Title: dnaN (Beta sliding clamp), Mycolicibacterium smegmatis

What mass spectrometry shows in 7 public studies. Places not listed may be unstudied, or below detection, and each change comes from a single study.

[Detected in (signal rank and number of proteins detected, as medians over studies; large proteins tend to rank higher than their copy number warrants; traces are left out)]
- cultured cells; #280 of 3200 (6 studies, 190 to 480)

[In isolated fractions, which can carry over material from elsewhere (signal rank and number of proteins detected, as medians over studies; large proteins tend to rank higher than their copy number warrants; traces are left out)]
- cultured cells, soluble fraction; #120 of 1600 (1 study)
- cultured cells, ribosomes; #770 of 3100 (1 study)